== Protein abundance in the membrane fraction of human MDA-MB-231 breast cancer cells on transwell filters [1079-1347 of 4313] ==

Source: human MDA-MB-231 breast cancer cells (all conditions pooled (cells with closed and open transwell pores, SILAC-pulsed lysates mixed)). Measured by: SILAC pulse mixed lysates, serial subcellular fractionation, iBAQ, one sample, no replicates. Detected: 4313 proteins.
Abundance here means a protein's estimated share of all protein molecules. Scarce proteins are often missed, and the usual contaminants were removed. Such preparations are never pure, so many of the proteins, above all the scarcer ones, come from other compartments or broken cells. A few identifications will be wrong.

1079. SUB1: 100 ppm, usual location: nucleus
1080. MRPL50: 100 ppm, usual location: mitochondrion
1081. RANBP1: 100 ppm
1082. IDH3G: 100 ppm, usual location: mitochondrion
1083. POLR1C: 100 ppm, usual location: nucleus and nucleolus
1084. RAB11FIP5: 100 ppm, usual location: cytoplasm and recycling endosome membrane
1085. SRP68: 100 ppm, usual location: cytoplasm and nucleus
1086. PPP3CA: 100 ppm, usual location: cytoplasm and cell membrane
1087. PDCD6IP: 100 ppm, usual location: cytoplasm and cytosol
1088. DNAJA2: 100 ppm, usual location: membrane
1089. ST3GAL1/ST3GAL2: 100 ppm, usual location: Golgi and secreted
1090. MRPS11: 100 ppm, usual location: mitochondrion
1091. SCRN1: 100 ppm, usual location: cytoplasm
1092. ITGA2: 100 ppm, usual location: membrane
1093. WRNIP1: 100 ppm, usual location: nucleus and cytoplasm
1094. CTNNBL1: 99 ppm, usual location: nucleus and cytoplasm
1095. MCM3: 99 ppm, usual location: nucleus and chromosome
1096. RETREG3: 99 ppm, usual location: endoplasmic reticulum
1097. ABCE1: 99 ppm, usual location: cytoplasm and mitochondrion
1098. AXL: 98 ppm, usual location: cell membrane
1099. PPA1: 98 ppm, usual location: cytoplasm
1100. HSPA4: 98 ppm, usual location: cytoplasm
1101. EIF2S2: 98 ppm, usual location: cytoplasm and cytosol
1102. DNASE2: 98 ppm, usual location: lysosome
1103. UGGT1: 98 ppm, usual location: endoplasmic reticulum
1104. IMUP: 98 ppm, usual location: nucleus
1105. ABHD10: 97 ppm, usual location: mitochondrion
1106. CHMP6: 97 ppm, usual location: endomembrane system and endosome membrane
1107. PNPT1: 97 ppm, usual location: cytoplasm and mitochondrion
1108. PAWR: 97 ppm, usual location: cytoplasm and nucleus
1109. SLC25A22: 97 ppm, usual location: mitochondrion
1110. HGS: 97 ppm, usual location: cytoplasm and early endosome membrane
1111. GRHPR: 97 ppm
1112. GNS: 97 ppm, usual location: lysosome
1113. PITRM1: 97 ppm, usual location: mitochondrion
1114. PRKAR1A: 97 ppm, usual location: cell membrane
1115. TRIM25: 97 ppm, usual location: cytoplasm and stress granule
1116. MAT2B: 97 ppm
1117. TAP2: 96 ppm, usual location: endoplasmic reticulum
1118. GSPT1: 96 ppm
1119. UQCRB: 96 ppm, usual location: mitochondrion
1120. NPTN: 96 ppm, usual location: cell membrane and postsynaptic density
1121. ALDH4A1: 96 ppm, usual location: mitochondrion
1122. TOR1AIP2: 96 ppm, usual location: endoplasmic reticulum and nucleus
1123. UBE2D3/UBE2D2: 96 ppm, usual location: cell membrane and endosome membrane
1124. CRIP2: 96 ppm
1125. UQCRC2: 95 ppm, usual location: mitochondrion
1126. COPB2: 95 ppm, usual location: cytoplasm and cytosol
1127. RCN2: 95 ppm, usual location: endoplasmic reticulum
1128. ISCU: 95 ppm, usual location: mitochondrion and cytoplasm
1129. NENF: 95 ppm, usual location: secreted and extracellular space
1130. ARL1: 95 ppm, usual location: Golgi and membrane
1131. EXOSC7: 94 ppm, usual location: nucleus and nucleolus
1132. MRPS16: 94 ppm, usual location: mitochondrion
1133. MRPL55: 94 ppm, usual location: mitochondrion
1134. CPT1A: 93 ppm, usual location: mitochondrion
1135. PEA15: 93 ppm, usual location: cytoplasm
1136. MRPS12: 93 ppm, usual location: mitochondrion
1137. RP2: 93 ppm, usual location: cell membrane and cell projection
1138. GLO1: 93 ppm
1139. ACAD8: 93 ppm, usual location: mitochondrion
1140. ARFIP1: 93 ppm, usual location: Golgi
1141. PLOD2: 93 ppm, usual location: rough endoplasmic reticulum membrane
1142. YIF1B: 92 ppm, usual location: endoplasmic reticulum and Golgi
1143. PGLS: 92 ppm, usual location: cytoplasm
1144. TTC1: 92 ppm
1145. PLOD1: 92 ppm, usual location: rough endoplasmic reticulum membrane
1146. CFL2: 92 ppm, usual location: nucleus and cytoplasm
1147. ATP6V1A: 92 ppm, usual location: cytoplasm and cytosol
1148. MRPL22: 91 ppm, usual location: mitochondrion
1149. PSMB4: 91 ppm, usual location: cytoplasm and nucleus
1150. TXNRD2: 91 ppm, usual location: mitochondrion
1151. FKBP3: 91 ppm, usual location: nucleus
1152. POLE4: 91 ppm, usual location: nucleus
1153. PRMT1: 91 ppm, usual location: nucleus and nucleoplasm
1154. ACADVL: 91 ppm, usual location: mitochondrion
1155. TMEM256: 91 ppm, usual location: membrane
1156. HSD17B4: 90 ppm, usual location: peroxisome
1157. NDUFS1: 90 ppm, usual location: mitochondrion
1158. SF3B4: 90 ppm, usual location: nucleus
1159. SPC24: 90 ppm, usual location: nucleus and chromosome
1160. NT5E: 90 ppm, usual location: cell membrane
1161. TXN2: 90 ppm, usual location: mitochondrion
1162. PPP1CA: 90 ppm, usual location: cytoplasm and nucleus
1163. SF3A1: 90 ppm, usual location: nucleus
1164. CDC42EP4: 90 ppm, usual location: endomembrane system and cytoplasm
1165. CSDE1: 89 ppm, usual location: cytoplasm and stress granule
1166. ACOT8: 89 ppm, usual location: peroxisome
1167. OSBPL8: 89 ppm, usual location: endoplasmic reticulum and nucleus
1168. CLPX: 89 ppm, usual location: mitochondrion
1169. TOLLIP: 89 ppm, usual location: cytoplasm and endosome
1170. RPS15A: 89 ppm, usual location: cytoplasm and nucleus
1171. CAPNS1: 89 ppm, usual location: cytoplasm and cell membrane
1172. PLS3: 89 ppm, usual location: cytoplasm
1173. SLC30A9: 89 ppm, usual location: mitochondrion and nucleus
1174. DDX39A: 88 ppm, usual location: nucleus and cytoplasm
1175. DTD1: 88 ppm, usual location: nucleus and cytoplasm
1176. ROMO1: 88 ppm, usual location: mitochondrion
1177. TOR1A: 88 ppm, usual location: endoplasmic reticulum and nucleus
1178. EEA1: 88 ppm, usual location: cytoplasm and early endosome membrane
1179. SLC35F6: 88 ppm, usual location: mitochondrion and lysosome
1180. AGPAT1: 88 ppm, usual location: endoplasmic reticulum
1181. FXN: 88 ppm, usual location: mitochondrion and cytoplasm
1182. QTRT2: 87 ppm, usual location: cytoplasm and mitochondrion
1183. NRP1: 87 ppm, usual location: secreted and mitochondrion
1184. HDHD3: 87 ppm
1185. RPL32: 87 ppm, usual location: cytoplasm
1186. CD2AP: 87 ppm, usual location: cytoplasm and cytoskeleton
1187. MRPS7: 87 ppm, usual location: mitochondrion
1188. CWC15: 87 ppm, usual location: nucleus
1189. RAB34: 87 ppm, usual location: cytoplasm and Golgi
1190. RAB8B: 87 ppm, usual location: cell membrane and cytoplasmic vesicle
1191. HADH: 86 ppm, usual location: mitochondrion
1192. SBDS: 86 ppm, usual location: cytoplasm and nucleus
1193. STX5: 86 ppm, usual location: endoplasmic reticulum and Golgi
1194. CLINT1: 86 ppm, usual location: cytoplasm and perinuclear region
1195. SUMO3: 86 ppm, usual location: cytoplasm and nucleus
1196. COPB1: 86 ppm, usual location: cytoplasm and Golgi
1197. GCLM: 86 ppm
1198. L1CAM: 86 ppm, usual location: cell membrane and cell projection
1199. DNLZ: 86 ppm, usual location: mitochondrion
1200. ZC3HAV1: 86 ppm, usual location: cytoplasm and nucleus
1201. PTPN2: 86 ppm, usual location: endoplasmic reticulum and nucleus
1202. MRPS33: 86 ppm, usual location: mitochondrion
1203. SRRT: 86 ppm, usual location: nucleus and nucleoplasm
1204. TRIP10: 85 ppm, usual location: cytoplasm and cytoskeleton
1205. SLC2A14/SLC2A3: 85 ppm, usual location: cell membrane
1206. NAPA: 85 ppm, usual location: cell membrane
1207. NDUFA7: 85 ppm, usual location: mitochondrion
1208. CDV3: 85 ppm, usual location: cytoplasm
1209. ATL1: 85 ppm, usual location: endoplasmic reticulum and Golgi
1210. DNAJC7: 85 ppm, usual location: cytoplasm and nucleus
1211. RNF7: 84 ppm, usual location: cytoplasm and nucleus
1212. CTNNA1: 84 ppm, usual location: cytoplasm and cytoskeleton
1213. TRIR: 84 ppm
1214. DGUOK: 84 ppm, usual location: mitochondrion
1215. M6PR: 84 ppm, usual location: lysosome
1216. ARL6IP4: 84 ppm, usual location: nucleus and nucleolus
1217. ENO2: 84 ppm, usual location: cytoplasm and cell membrane
1218. MCM5: 84 ppm, usual location: nucleus and chromosome
1219. RAP1GDS1: 84 ppm, usual location: cytoplasm and cytosol
1220. LAMTOR5: 83 ppm, usual location: lysosome and cytoplasm
1221. EIF3B: 83 ppm, usual location: cytoplasm and stress granule
1222. TIMM10B: 83 ppm, usual location: mitochondrion
1223. AARS2: 83 ppm, usual location: mitochondrion
1224. SRSF5: 83 ppm, usual location: nucleus
1225. TOR1B: 83 ppm, usual location: endoplasmic reticulum and nucleus
1226. TMX2: 83 ppm, usual location: endoplasmic reticulum and mitochondrion
1227. EPN1: 83 ppm, usual location: cytoplasm and cell membrane
1228. PATJ: 83 ppm, usual location: cell junction and tight junction
1229. ORMDL3: 83 ppm, usual location: endoplasmic reticulum
1230. NPEPPS: 83 ppm, usual location: cytoplasm and cytosol
1231. NIT2: 82 ppm, usual location: cytoplasm
1232. CCN1: 82 ppm, usual location: secreted
1233. ZNF428: 82 ppm
1234. GSTP1: 82 ppm, usual location: cytoplasm and mitochondrion
1235. DNAJC9: 82 ppm, usual location: nucleus and cytoplasm
1236. NPC2: 82 ppm, usual location: secreted and endoplasmic reticulum
1237. OPA1: 82 ppm, usual location: mitochondrion
1238. RPL21: 82 ppm, usual location: cytoplasm and cytosol
1239. AMFR: 81 ppm, usual location: endoplasmic reticulum
1240. QTRT1: 81 ppm, usual location: cytoplasm and mitochondrion
1241. RAB32: 81 ppm, usual location: mitochondrion and cytoplasmic vesicle
1242. THBD: 81 ppm, usual location: membrane
1243. KPNA4: 81 ppm, usual location: cytoplasm and nucleus
1244. PAFAH1B3: 81 ppm, usual location: cytoplasm
1245. NDUFA5: 81 ppm, usual location: mitochondrion
1246. PFKP: 81 ppm, usual location: cytoplasm
1247. CSF1: 81 ppm, usual location: cell membrane and secreted
1248. MRPL32: 80 ppm, usual location: mitochondrion
1249. RNF181: 80 ppm
1250. CTBP1: 80 ppm, usual location: cytoplasm and nucleus
1251. SRSF4: 80 ppm, usual location: nucleus
1252. YARS1: 80 ppm, usual location: cytoplasm and nucleus
1253. BDH1: 80 ppm, usual location: mitochondrion
1254. MIX23: 79 ppm
1255. ARF5: 79 ppm, usual location: Golgi and cytoplasm
1256. DNAJC3: 79 ppm, usual location: endoplasmic reticulum
1257. GATC: 79 ppm, usual location: mitochondrion
1258. IDH3B: 79 ppm, usual location: mitochondrion
1259. MMGT1: 79 ppm, usual location: endoplasmic reticulum and Golgi
1260. ADSS2: 79 ppm, usual location: cytoplasm and mitochondrion
1261. COTL1: 79 ppm, usual location: cytoplasm and cytoskeleton
1262. NDUFA13: 78 ppm, usual location: mitochondrion and nucleus
1263. GTF2F2: 78 ppm, usual location: nucleus
1264. GSTZ1: 78 ppm, usual location: cytoplasm
1265. COPS7A: 78 ppm, usual location: cytoplasm and nucleus
1266. ASPH: 78 ppm, usual location: endoplasmic reticulum and sarcoplasmic reticulum membrane
1267. TBRG4: 78 ppm, usual location: mitochondrion
1268. KCTD5: 78 ppm, usual location: cytoplasm and cytosol
1269. DYNC1LI1: 78 ppm, usual location: cytoplasm and chromosome
1270. TP53I11: 78 ppm
1271. NDUFAF3: 78 ppm, usual location: nucleus and mitochondrion
1272. UPF1: 78 ppm, usual location: cytoplasm and p-body
1273. HNRNPDL: 78 ppm, usual location: nucleus and cytoplasm
1274. EPS8L2: 77 ppm, usual location: cytoplasm and cell projection
1275. C6orf47: 77 ppm
1276. RAB5B: 77 ppm, usual location: cell membrane and early endosome membrane
1277. SRSF11: 77 ppm, usual location: nucleus
1278. FAM50A: 77 ppm, usual location: nucleus
1279. MBNL1: 77 ppm, usual location: nucleus and cytoplasm
1280. IFITM1/IFITM2/IFITM3: 77 ppm, usual location: cell membrane and lysosome
1281. NUMB: 77 ppm, usual location: cell membrane and endosome membrane
1282. BCL2L1: 77 ppm, usual location: mitochondrion and cytoplasmic vesicle
1283. CTNND1: 76 ppm, usual location: cell junction and adherens junction
1284. SUPT4H1: 76 ppm, usual location: nucleus
1285. HMGCL: 76 ppm, usual location: mitochondrion and peroxisome
1286. ACSL5: 76 ppm, usual location: mitochondrion and endoplasmic reticulum
1287. ESAM: 76 ppm, usual location: cell junction and adherens junction
1288. SPR: 76 ppm, usual location: cytoplasm
1289. KDSR: 76 ppm, usual location: endoplasmic reticulum
1290. UBXN4: 75 ppm, usual location: endoplasmic reticulum and nucleus
1291. ME2: 75 ppm, usual location: mitochondrion
1292. PPIG: 75 ppm, usual location: nucleus
1293. CLPB: 75 ppm, usual location: mitochondrion
1294. NUCKS1: 75 ppm, usual location: nucleus and chromosome
1295. EXOSC8: 75 ppm, usual location: cytoplasm and nucleus
1296. SRP9: 75 ppm, usual location: cytoplasm
1297. DPM1: 75 ppm, usual location: endoplasmic reticulum
1298. LRRC47: 75 ppm
1299. BTF3: 75 ppm, usual location: cytoplasm and nucleus
1300. LMBRD1: 75 ppm, usual location: endoplasmic reticulum and lysosome
1301. PYGB: 74 ppm
1302. CSNK2B: 74 ppm, usual location: nucleus
1303. CD58: 74 ppm, usual location: cell membrane
1304. C11orf68: 74 ppm
1305. UCHL3: 74 ppm, usual location: cytoplasm
1306. PPTC7: 74 ppm, usual location: mitochondrion
1307. PSME1: 74 ppm
1308. PPP6C: 74 ppm, usual location: mitochondrion and cytoplasm
1309. ATP5F1C: 74 ppm, usual location: mitochondrion
1310. CAP2: 73 ppm, usual location: cell membrane
1311. ARHGDIB: 73 ppm, usual location: cytoplasm and cytosol
1312. MRM1: 73 ppm, usual location: mitochondrion
1313. RBM8A: 73 ppm, usual location: nucleus and cytoplasm
1314. SCO2: 73 ppm, usual location: mitochondrion
1315. AKAP1: 73 ppm, usual location: mitochondrion
1316. MRPL23: 73 ppm, usual location: mitochondrion
1317. EIF3L: 73 ppm, usual location: cytoplasm
1318. AGK: 73 ppm, usual location: mitochondrion
1319. PSMD1: 73 ppm
1320. MIA3: 73 ppm, usual location: endoplasmic reticulum
1321. OGFR: 73 ppm, usual location: cytoplasm and nucleus
1322. PMPCA: 73 ppm, usual location: mitochondrion
1323. PCYT1A: 73 ppm, usual location: cytoplasm and cytosol
1324. GOLGA5: 72 ppm, usual location: Golgi
1325. MTHFD2: 72 ppm, usual location: mitochondrion
1326. ALDOC: 72 ppm
1327. SEC23A: 72 ppm, usual location: cytoplasmic vesicle and copii-coated vesicle membrane
1328. PDLIM5: 72 ppm, usual location: postsynaptic density and presynapse
1329. ATG3: 72 ppm, usual location: cytoplasm
1330. ENY2: 72 ppm, usual location: nucleus and nucleoplasm
1331. POP7: 72 ppm, usual location: nucleus and nucleolus
1332. VTI1B: 72 ppm, usual location: early endosome membrane and late endosome membrane
1333. FEN1: 72 ppm, usual location: nucleus and nucleolus
1334. CAPZA2: 72 ppm
1335. TMOD3: 72 ppm, usual location: cytoplasm and cytoskeleton
1336. PLOD3: 71 ppm, usual location: rough endoplasmic reticulum and endoplasmic reticulum
1337. ACTR3: 71 ppm, usual location: cytoplasm and cytoskeleton
1338. GSTO1: 71 ppm, usual location: cytoplasm and cytosol
1339. TUBA1C: 71 ppm, usual location: cytoplasm and cytoskeleton
1340. MRPL47: 71 ppm, usual location: mitochondrion
1341. MRPS34: 71 ppm, usual location: mitochondrion
1342. SNX5: 71 ppm, usual location: endosome and early endosome
1343. Uncharacterized protein FLJ45252 (Q6ZSR9): 71 ppm
1344. CCDC90B: 71 ppm, usual location: mitochondrion
1345. GSS: 71 ppm
1346. ATP6V0D1: 70 ppm, usual location: membrane and lysosome
1347. DYNC1H1: 70 ppm, usual location: cytoplasm and cytoskeleton